Ribc1 (RIB43A-like with coiled-coils protein 1) in Mus musculus [Q9D0B8]

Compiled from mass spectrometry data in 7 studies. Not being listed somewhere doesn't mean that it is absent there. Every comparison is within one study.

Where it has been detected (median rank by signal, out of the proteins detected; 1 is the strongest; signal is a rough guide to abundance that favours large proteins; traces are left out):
  sperm [#1200 of 4600 (2 studies, 670 to 1700)]
  testis [#3500 of 5900 (3 studies, 730 to 3900)]
  MIN6 cells [#5700 of 8300 (1 study)]

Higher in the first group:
  sorted male germ cells from mouse testis | round spermatids vs late diplotene spermatocytes | quantified only in Round spermatids (n=3)